Oryza sativa Os01g0589100 – Os01g0589100 protein

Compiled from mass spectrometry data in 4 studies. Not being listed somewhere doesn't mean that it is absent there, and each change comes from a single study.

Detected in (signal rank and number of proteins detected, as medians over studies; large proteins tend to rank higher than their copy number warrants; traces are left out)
seed; #2800 of 6000 (1 study)
leaf; #4000 of 6800 (2 studies, 4000 to 4100)

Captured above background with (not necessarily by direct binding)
pull-downs from native extracts of 2-week-old rice seedlings | pull-down from GPX1-overexpressing line vs wild type | 4.3x (n=3)

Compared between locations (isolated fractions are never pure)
Oryza sativa | seed vs leaf | 4x higher (n=3)